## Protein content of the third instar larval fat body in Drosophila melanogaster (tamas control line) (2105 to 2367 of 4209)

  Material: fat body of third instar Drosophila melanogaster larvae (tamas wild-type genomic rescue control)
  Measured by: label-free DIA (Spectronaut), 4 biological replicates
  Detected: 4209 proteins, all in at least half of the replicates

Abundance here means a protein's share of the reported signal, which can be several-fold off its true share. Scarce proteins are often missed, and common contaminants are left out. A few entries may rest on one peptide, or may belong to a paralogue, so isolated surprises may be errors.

| rank | symbol | protein name | abundance (ppm) |
| --- | --- | --- | --- |
| 2105 | cert | Ceramide transfer protein | 20 |
| 2106 | CG5839 | Aminopeptidase | 20 |
| 2107 | up | Troponin T, skeletal muscle | 20 |
| 2108 | Dmel\CG10343 | GM16226p | 20 |
| 2109 | Rep | Rab proteins geranylgeranyltransferase component A | 20 |
| 2110 | CG10038 | FAM172 family protein homolog CG10038 | 20 |
| 2111 | Fmr1 | Fragile X messenger ribonucleoprotein 1 homolog | 20 |
| 2112 | CG7872 | DnaJ homolog subfamily C member 25 homolog | 20 |
| 2113 | Prm | Paramyosin, long form | 20 |
| 2114 | CG5721 | Armadillo repeat-containing protein 6 homolog | 20 |
| 2115 | Nrx-IV | Neurexin-4 | 20 |
| 2116 | Ppox | Protoporphyrinogen oxidase | 19 |
| 2117 | Sec20 | IP18173p | 19 |
| 2118 | Dmel\CG3847 | LD24968p | 19 |
| 2119 | DmTOM1 | Uncharacterized protein, isoform D | 19 |
| 2120 | TBCB | Tubulin-binding cofactor B | 19 |
| 2121 | Dis3 | Dis3, isoform A | 19 |
| 2122 | tmod | Tropomodulin, isoform N | 19 |
| 2123 | Rrp40 | Exosome complex component RRP40 | 19 |
| 2124 | RpL24-like | Probable ribosome biogenesis protein RLP24 | 19 |
| 2125 | Dmel\CG10877 | LP04613p | 19 |
| 2126 | nocte | No circadian temperature entrainment, isoform D | 19 |
| 2127 | Gmap | Golgi microtubule-associated protein, isoform D | 19 |
| 2128 | Cyp6a22 | Cytochrome P450 6a22 | 19 |
| 2129 | Lis-1 | Lissencephaly-1 homolog | 19 |
| 2130 | alph | Alphabet, isoform B | 19 |
| 2131 | wuho | tRNA (guanine-N(7)-)-methyltransferase non-catalytic subunit wuho | 19 |
| 2132 | Ankrd49 | Ankyrin repeat domain-containing protein 49 | 19 |
| 2133 | csul | Protein arginine N-methyltransferase 5 | 19 |
| 2134 | SmD3 | Small nuclear ribonucleoprotein Sm D3 | 19 |
| 2135 | Enoph | Enolase-phosphatase E1 | 19 |
| 2136 | Pdpr | FI22513p1 | 19 |
| 2137 | BcDNA:RE02926 | GEO07233p1 | 19 |
| 2138 | Ppt1 | Palmitoyl-protein thioesterase 1 | 19 |
| 2139 | mRpL3 | Mitochondrial ribosomal protein L3 | 19 |
| 2140 | Slmap | Sarcolemmal membrane-associated protein | 19 |
| 2141 | Tailor | Terminal uridylyltransferase Tailor | 19 |
| 2142 | Flo2 | Flotillin-2 | 19 |
| 2143 | Mec2 | Mec2 | 19 |
| 2144 | Non1 | Nucleolar GTP-binding protein 1 | 19 |
| 2145 | Rae1 | Protein Rae1 | 19 |
| 2146 | axo | Axotactin | 19 |
| 2147 | Hacd2 | Very-long-chain (3R)-3-hydroxyacyl-CoA dehydratase | 19 |
| 2148 | PP2C | GM14138p | 19 |
| 2149 | Pss | Phosphatidylserine synthase | 19 |
| 2150 | Dmel\CG10560 | GH11066p | 19 |
| 2151 | TTLL12 | LD38689p | 19 |
| 2152 | Slik | Sterile20-like kinase, isoform G | 19 |
| 2153 | eIF2Bbeta | EG:100G10.3 protein | 19 |
| 2154 | Dmel\CG2147 | GEO04367p1 | 19 |
| 2155 | Tsf3 | Transferrin | 19 |
| 2156 | Dmel\CG7182 | LD21269p | 19 |
| 2157 | eIF2Bgamma | Eukaryotic translation initiation factor 2B subunit gamma | 19 |
| 2158 | CG30491;CG30495 | NADP-retinol dehydrogenase | 19 |
| 2159 | mEFTu2 | Elongation factor Tu, mitochondrial | 19 |
| 2160 | LD24471 | LD24471p | 19 |
| 2161 | mRpL1 | Large ribosomal subunit protein uL1m | 19 |
| 2162 | Pex19 | Peroxin-19 | 19 |
| 2163 | Cul2 | Cullin 2, isoform A | 19 |
| 2164 | Syx13 | LD27581p | 19 |
| 2165 | usp | Protein ultraspiracle | 19 |
| 2166 | Dmel\CG7408 | Uncharacterized protein, isoform B | 19 |
| 2167 | glo | AT27789p | 19 |
| 2168 | ND-AGGG | GEO11417p1 | 19 |
| 2169 | Nup35 | Nucleoporin Nup35 | 19 |
| 2170 | cg12129 | LD21545p | 19 |
| 2171 | Dmel\CG9330 | ATP-binding cassette sub-family F member 3 | 19 |
| 2172 | Hykk | Hydroxylysine kinase | 19 |
| 2173 | nsr | Novel spermatogenesis regulator, isoform A | 18 |
| 2174 | Dmel\CG9784 | Uncharacterized protein, isoform C | 18 |
| 2175 | mtgo | Miles to go, isoform E | 18 |
| 2176 | Ttc1 | Tetratricopeptide repeat protein 1 | 18 |
| 2177 | Dmel\CG3652 | Protein YIPF | 18 |
| 2178 | Dmel\CG2680 | RE47284p | 18 |
| 2179 | CG31957 | Probable RNA-binding protein EIF1AD | 18 |
| 2180 | CG18238 | GH28815p | 18 |
| 2181 | tank | IP13216p | 18 |
| 2182 | Pcmt | Protein-L-isoaspartate(D-aspartate) O-methyltransferase | 18 |
| 2183 | Golgin245 | Golgin-245 | 18 |
| 2184 | Cds | Phosphatidate cytidylyltransferase, photoreceptor-specific | 18 |
| 2185 | galla-2 | MIP18 family protein galla-2 | 18 |
| 2186 | Tango5 | FI17817p1 | 18 |
| 2187 | Ge-1 | Enhancer of mRNA-decapping protein 4 homolog | 18 |
| 2188 | mRpS10 | Small ribosomal subunit protein uS10m | 18 |
| 2189 | Cpr57A | Cuticular protein 57A, isoform A | 18 |
| 2190 | Vps20 | Vacuolar protein sorting 20, isoform A | 18 |
| 2191 | Spn77Ba | Serine protease inhibitor 77Ba | 18 |
| 2192 | cue | Protein cueball | 18 |
| 2193 | r2d2 | LD06392p | 18 |
| 2194 | MESK4 | LD15753p | 18 |
| 2195 | Nca | Neurocalcin homolog | 18 |
| 2196 | 4E-T | Eukaryotic translation initiation factor 4E transporter | 18 |
| 2197 | Sap47 | Synapse-associated protein of 47 kDa | 18 |
| 2198 | Dmel\CG5854 | LD23561p | 18 |
| 2199 | Oga | O-GlcNAcase | 18 |
| 2200 | Dmel\CG6067 | Peptidase S1 domain-containing protein | 18 |
| 2201 | or | Adaptor protein complex AP-3 small chain sigma3 | 18 |
| 2202 | AGO2 | Protein argonaute-2 | 18 |
| 2203 | Tango2 | Transport and Golgi organization protein 2 | 18 |
| 2204 | Ubc2 | Ubiquitin-conjugating enzyme E2-24 kDa | 18 |
| 2205 | imd | Protein immune deficiency | 18 |
| 2206 | GAPsec | TBC1 domain family member 13 | 18 |
| 2207 | mRpL23 | Large ribosomal subunit protein uL23m | 18 |
| 2208 | Bap55 | Brahma associated protein 55kD | 18 |
| 2209 | Glyctk | Glycerate kinase | 18 |
| 2210 | DCTN3-p24 | CG9893 protein | 18 |
| 2211 | Dmel\CG7889 | FI07229p | 18 |
| 2212 | Dmel\CG11200 | Carbonyl reductase, isoform A | 18 |
| 2213 | Rab35 | MIP14774p | 18 |
| 2214 | TfIIS | Transcription elongation factor S-II | 18 |
| 2215 | Dmel\CG30288 | RT07670p | 18 |
| 2216 | Usp10 | ubiquitinyl hydrolase 1 | 18 |
| 2217 | mat | Uncharacterized protein | 18 |
| 2218 | PSMG1 | Proteasome assembly chaperone 1 | 18 |
| 2219 | Urm1 | Ubiquitin-related modifier 1 homolog | 17 |
| 2220 | CG10074 | Ankyrin repeat-rich membrane spanning, isoform I | 17 |
| 2221 | Obp56d | General odorant-binding protein 56d | 17 |
| 2222 | Dmel\CG8547 | Uncharacterized protein, isoform C | 17 |
| 2223 | Cys | Cystatin-like protein | 17 |
| 2224 | POLDIP2 | Polymerase (DNA-directed), delta interacting protein 2, isoform B | 17 |
| 2225 | Cyp9f3 | Cytochrome P450 9f3 | 17 |
| 2226 | GILT1 | GILT-like protein 1 | 17 |
| 2227 | Nepl15 | FI07649p | 17 |
| 2228 | Sf3a1 | Splicing factor 3A subunit 1 | 17 |
| 2229 | Nedd4 | E3 ubiquitin-protein ligase Nedd-4 | 17 |
| 2230 | Dmel\CG43060 | Uncharacterized protein, isoform A | 17 |
| 2231 | Hmgs | 3-hydroxy-3-methylglutaryl coenzyme A synthase | 17 |
| 2232 | Dmel\CG4658 | RE10231p | 17 |
| 2233 | Obp99a | General odorant-binding protein 99a | 17 |
| 2234 | Arf6 | ADP-ribosylation factor 6 | 17 |
| 2235 | Dmel\CG12519 | GEO09638p1 | 17 |
| 2236 | Dmel\CG3505 | CLIP domain-containing serine protease | 17 |
| 2237 | Sbds | Ribosome maturation protein SBDS | 17 |
| 2238 | Bhmt | Betaine-homocysteine S-methyltransferase | 17 |
| 2239 | Gp210 | Nuclear pore membrane glycoprotein 210 | 17 |
| 2240 | TBC1D23 | TBC1 domain family member 23 | 17 |
| 2241 | DmRH5 | RNA helicase | 17 |
| 2242 | Cul3 | Cullin 3, isoform F | 17 |
| 2243 | CG7611 | WD repeat-containing protein 26 homolog | 17 |
| 2244 | Dlc90F | Dynein light chain Tctex-type | 17 |
| 2245 | Bet1 | Blocked early in transport 1, isoform A | 17 |
| 2246 | Ars2 | Serrate RNA effector molecule homolog | 17 |
| 2247 | Ocrl | Phosphoinositide 5-phosphatase | 17 |
| 2248 | Spase12 | Signal peptidase complex subunit 1 | 17 |
| 2249 | Prp19 | Pre-mRNA-processing factor 19 | 17 |
| 2250 | Not3 | CCR4-NOT transcription complex subunit 3, isoform A | 17 |
| 2251 | CSN8 | COP9 signalosome complex subunit 8 | 17 |
| 2252 | SPE | Spaetzle-processing enzyme | 17 |
| 2253 | Polr2B | DNA-directed RNA polymerase II subunit RPB2 | 17 |
| 2254 | Dis3l2 | Dis3 like 3'-5' exoribonuclease 2, isoform C | 17 |
| 2255 | rl | Mitogen-activated protein kinase ERK-A | 17 |
| 2256 | Dmel\CG42371 | GH19557p | 17 |
| 2257 | pinta | Retinol-binding protein pinta | 17 |
| 2258 | pit | Probable ATP-dependent RNA helicase pitchoune | 17 |
| 2259 | rumi | O-glucosyltransferase rumi | 17 |
| 2260 | Rab39 | FI07418p | 17 |
| 2261 | Tsf2 | Transferrin 2 | 17 |
| 2262 | Coq8 | Coenzyme Q8 | 17 |
| 2263 | Nadsyn | Glutamine-dependent NAD(+) synthetase | 17 |
| 2264 | Golgin84 | Golgin-84 | 17 |
| 2265 | Ist1 | IST1 homolog | 17 |
| 2266 | Atx2 | Ataxin-2 homolog | 17 |
| 2267 | exu | Maternal protein exuperantia | 17 |
| 2268 | Dmel\CG12896 | 1-Cys peroxiredoxin | 17 |
| 2269 | Chro | Chromator, isoform A | 17 |
| 2270 | Sms | RE15265p | 17 |
| 2271 | eIF2D | Eukaryotic translation initiation factor 2D | 17 |
| 2272 | Gdap1 | Gdap1, isoform B | 16 |
| 2273 | SPH208 | Peptidase S1 domain-containing protein | 16 |
| 2274 | Kdsr | 3-dehydrosphinganine reductase | 16 |
| 2275 | tws | Protein phosphatase PP2A 55 kDa regulatory subunit | 16 |
| 2276 | PNPase | Polyribonucleotide nucleotidyltransferase | 16 |
| 2277 | Dmel\CG5611 | IP11341p | 16 |
| 2278 | Ugt37A2 | UDP-glycosyltransferase family 37 member A2 | 16 |
| 2279 | Dmel\CG45089 | Uncharacterized protein, isoform A | 16 |
| 2280 | Dmel\CG7384 | LD46023p | 16 |
| 2281 | Cip4 | Cdc42-interacting protein 4, isoform B | 16 |
| 2282 | Dmel\CG9581 | GH19483p | 16 |
| 2283 | SmD1 | Probable small nuclear ribonucleoprotein Sm D1 | 16 |
| 2284 | Dmel\CG11737 | RE12402p | 16 |
| 2285 | CG13770 | FI18525p1 | 16 |
| 2286 | Dmel\CG12093 | AT02196p | 16 |
| 2287 | Pis | CDP-diacylglycerol--inositol 3-phosphatidyltransferase | 16 |
| 2288 | CG31686 | RH13166p | 16 |
| 2289 | anon-WO0118547.80 | FI21342p1 | 16 |
| 2290 | msn | Misshapen, isoform A | 16 |
| 2291 | ste24a | CAAX prenyl protease | 16 |
| 2292 | BcDNA:RE20991 | Galectin | 16 |
| 2293 | mfrn | Mitoferrin | 16 |
| 2294 | Dmtn | Dementin, isoform G | 16 |
| 2295 | CLIP-190 | Restin homolog | 16 |
| 2296 | Synd | Syndapin, isoform C | 16 |
| 2297 | isoQC | Glutaminyl-peptide cyclotransferase | 16 |
| 2298 | cyp33 | Peptidyl-prolyl cis-trans isomerase E | 16 |
| 2299 | SCAR | Wiskott-Aldrich syndrome protein family member | 16 |
| 2300 | Cbp20 | Nuclear cap-binding protein subunit 2 | 16 |
| 2301 | Cf2 | Chorion transcription factor Cf2 | 16 |
| 2302 | Dmel\CG8586 | Phenoloxidase-activating factor 2 | 16 |
| 2303 | Bbd | Uncharacterized protein, isoform A | 16 |
| 2304 | Dmel\CG12025 | RH22148p | 16 |
| 2305 | subdued | Anoctamin | 16 |
| 2306 | CG10220 | RH47216p | 16 |
| 2307 | CG1161 | Uncharacterized protein CG1161 | 16 |
| 2308 | CtsK2 | RH39096p | 16 |
| 2309 | g | AP-3 complex subunit delta | 16 |
| 2310 | PMP34 | Peroxisomal membrane protein 34, isoform A | 16 |
| 2311 | Sgs7 | Salivary glue protein Sgs-7 | 16 |
| 2312 | Eaat1 | Amino acid transporter | 16 |
| 2313 | santa-maria | Scavenger receptor acting in neural tissue and majority of rhodopsin is absent, isoform A | 16 |
| 2314 | uex | Unextended protein | 16 |
| 2315 | Arc1 | Activity-regulated cytoskeleton associated protein 1 | 16 |
| 2316 | Ctps | CTP synthase | 16 |
| 2317 | Nup214 | Nuclear pore complex protein Nup214 | 16 |
| 2318 | Top2 | DNA topoisomerase 2 | 15 |
| 2319 | sicily | NADH dehydrogenase (ubiquinone) complex I, assembly factor 6 homolog | 15 |
| 2320 | Twdlbeta | Tweedlebeta | 15 |
| 2321 | FOHSDR | GH01837p | 15 |
| 2322 | Ciz1 | Ciz1 zinc finger protein, isoform A | 15 |
| 2323 | Stt3A | Dolichyl-diphosphooligosaccharide--protein glycotransferase | 15 |
| 2324 | Dmel\CG34228 | HDC05827 | 15 |
| 2325 | lap | Like-AP180, isoform J | 15 |
| 2326 | CG7694 | E3 ubiquitin-protein ligase RNF181 homolog | 15 |
| 2327 | Epg5 | Ectopic P granules protein 5 homolog | 15 |
| 2328 | Nmdmc | Bifunctional methylenetetrahydrofolate dehydrogenase/cyclohydrolase, mitochondrial | 15 |
| 2329 | sau | Golgi phosphoprotein 3 homolog sauron | 15 |
| 2330 | mRpL4 | Large ribosomal subunit protein uL4m | 15 |
| 2331 | Dmel\CG33635 | Vesicle transport protein | 15 |
| 2332 | Snap29 | LD03592p | 15 |
| 2333 | Dmel\CG3589 | Peroxisomal leader peptide-processing protease | 15 |
| 2334 | Dmel\CG12012 | Brain protein I3 | 15 |
| 2335 | Dmel\CG17493 | Uncharacterized protein, isoform B | 15 |
| 2336 | Ugt36A1 | IP04436p | 15 |
| 2337 | CG6073 | Protein HGH1 homolog | 15 |
| 2338 | Rab21 | Rab21, isoform A | 15 |
| 2339 | row | Relative of woc, isoform C | 15 |
| 2340 | Tm2 | Tropomyosin-2 | 15 |
| 2341 | mRpL2 | Mitochondrial ribosomal protein L2 | 15 |
| 2342 | Unr | RNA-binding protein Unr | 15 |
| 2343 | Coq6 | Ubiquinone biosynthesis monooxygenase COQ6, mitochondrial | 15 |
| 2344 | CG13284-RB | MIP22165p | 15 |
| 2345 | RabGGTa | Geranylgeranyl transferase type-2 subunit alpha | 15 |
| 2346 | vimar | GTPase-GDP dissociation stimulator vimar | 15 |
| 2347 | mRpL20 | Large ribosomal subunit protein bL20m | 15 |
| 2348 | Gclc | Glutamate--cysteine ligase | 15 |
| 2349 | Marf | Transmembrane GTPase Marf | 15 |
| 2350 | mew | Integrin alpha-PS1 | 15 |
| 2351 | O-fut1 | GDP-fucose protein O-fucosyltransferase 1 | 15 |
| 2352 | Tom5 | RH17559p | 15 |
| 2353 | Dmel\CG6330 | GH09623p | 15 |
| 2354 | grass | Serine protease grass | 15 |
| 2355 | Dmel\CG4186 | Coiled-coil-helix-coiled-coil-helix domain-containing protein 7 | 15 |
| 2356 | Mulk | Acylglycerol kinase, mitochondrial | 15 |
| 2357 | mRpL34 | Large ribosomal subunit protein bL34m | 15 |
| 2358 | Dmel\CG9752 | Queuosine salvage protein | 15 |
| 2359 | Rtn4ip1 | NAD(P)H oxidoreductase RTN4IP1, mitochondrial | 15 |
| 2360 | Ptpa | Serine/threonine-protein phosphatase 2A activator | 15 |
| 2361 | Dmel\CG14292 | CG14292-PA | 15 |
| 2362 | mtm | Phosphatidylinositol-3,5-bisphosphate 3-phosphatase | 15 |
| 2363 | Gbs-76A | Glycogen-binding subunit 76A | 15 |
| 2364 | Idi | Isopentenyl-diphosphate Delta-isomerase | 15 |
| 2365 | twf | Twinfilin | 15 |
| 2366 | DCTN5-p25 | Dynactin 5, p25 subunit | 14 |
| 2367 | Gnpnat | Probable glucosamine 6-phosphate N-acetyltransferase | 14 |